GANAB – Glucosidase II alpha subunit in Equus caballus

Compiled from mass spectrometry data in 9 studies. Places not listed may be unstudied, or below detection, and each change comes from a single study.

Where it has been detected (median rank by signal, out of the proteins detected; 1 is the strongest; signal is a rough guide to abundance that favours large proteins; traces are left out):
- seminal plasma [#19 of 550 (1 study)]
- myofibroblasts [#70 of 3200 (1 study)]
- right atrium [#410 of 3900 (2 studies, 330 to 490)]
- endometrium [#310 of 2000 (1 study)]
- left ventricle [#490 of 3600 (2 studies, 410 to 570)]
- right ventricle [#610 of 4600 (1 study)]
- left atrium [#620 of 3100 (3 studies, 300 to 660)]
- deep digital flexor tendon [#970 of 3900 (1 study)]
- common digital extensor tendon [#970 of 3800 (1 study)]
- yolk sac fluid [#420 of 660 (1 study)]
- superficial digital flexor tendon [#1300 of 4600 (1 study)]
- articular cartilage [#1700 of 3000 (1 study)]

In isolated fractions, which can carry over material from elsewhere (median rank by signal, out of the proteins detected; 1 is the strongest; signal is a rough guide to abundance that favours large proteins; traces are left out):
- myofibroblasts, culture medium [#170 of 610 (1 study)]